== AGPAT3 (1-acylglycerol-3-phosphate O-acyltransferase 3) in Bos taurus [G5E5P6] ==

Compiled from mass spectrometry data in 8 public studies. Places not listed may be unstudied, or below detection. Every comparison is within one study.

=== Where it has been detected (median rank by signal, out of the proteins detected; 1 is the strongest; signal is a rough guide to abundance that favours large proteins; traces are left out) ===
  kidney — #1600 of 5200 (1 study)
  myoblasts — #1700 of 4800 (1 study)
  arcuate nucleus — #1600 of 4300 (1 study)
  testis — #1700 of 4400 (1 study)
  anterior pituitary — #1800 of 3800 (1 study)
  sperm — #1700 of 2500 (1 study)
  granulosa cells — #2400 of 4100 (1 study)

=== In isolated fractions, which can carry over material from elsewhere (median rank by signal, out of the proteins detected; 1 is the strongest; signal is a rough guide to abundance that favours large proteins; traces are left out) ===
  rod outer segments, membranes — #230 of 2900 (1 study)